PE 30:1

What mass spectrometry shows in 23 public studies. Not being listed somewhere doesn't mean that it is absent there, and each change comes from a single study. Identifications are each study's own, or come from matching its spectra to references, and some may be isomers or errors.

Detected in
• head (Drosophila melanogaster)  2 studies
• Huh-7 Lok cells (Homo sapiens)  2 studies
• skeletal muscle (Mus musculus)  2 studies
• liver (Mus musculus)  2 studies
• eggs (Aedes albopictus)  1 study
• HEK293 cells (Homo sapiens)  1 study
• Huh7 cells (Homo sapiens)  1 study
• GSC 8-11 cells (Homo sapiens)  1 study
• BT-549 cells (Homo sapiens)  1 study
• 22Rv1 cells (Homo sapiens)  1 study
• hepatocytes (Homo sapiens)  1 study
• HCT116 cells (Homo sapiens)  1 study
• brain organoids (Homo sapiens)  1 study
• feces (Mus musculus)  1 study
• macrophages (Mus musculus)  1 study
• sciatic nerve (Mus musculus)  1 study
• kidney (Mus musculus)  1 study
• distal colon (Rattus norvegicus)  1 study
• cultured cells (Trypanosoma brucei brucei)  1 study

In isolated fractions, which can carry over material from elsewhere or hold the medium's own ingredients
• corpus luteum, lipid droplets (Bos taurus)  1 study

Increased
• lauric acid-rich diet vs normal chow, both with vehicle [plasma of female mice with experimental autoimmune encephalomyelitis]: 7.3x (n=9)
• outer layer of 3D spheroid vs 2D monolayer [human HCT 116 colon carcinoma cells]: 1.6x (n=4)